## protein unc-45 homolog B (NP_001106913.1), Sus scrofa

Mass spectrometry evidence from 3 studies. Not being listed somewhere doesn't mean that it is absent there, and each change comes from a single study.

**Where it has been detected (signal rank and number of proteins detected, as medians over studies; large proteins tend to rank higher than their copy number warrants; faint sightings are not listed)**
  skeletal muscle (upper arm) [rank 320 of 1600 (1 study)]
  skeletal muscle (thigh) [rank 370 of 1700 (1 study)]
  skeletal muscle [rank 390 of 1800 (2 studies, 330 to 440)]
  heart [rank 450 of 1700 (1 study)]
  triceps brachii muscle [rank 360 of 950 (1 study)]
  biceps femoris muscle [rank 410 of 910 (1 study)]

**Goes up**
  differentiated vs proliferating, DMD [satellite cells isolated from skeletal muscle of 3-day-old pigs and expanded in culture]: 4.3-fold (n=4)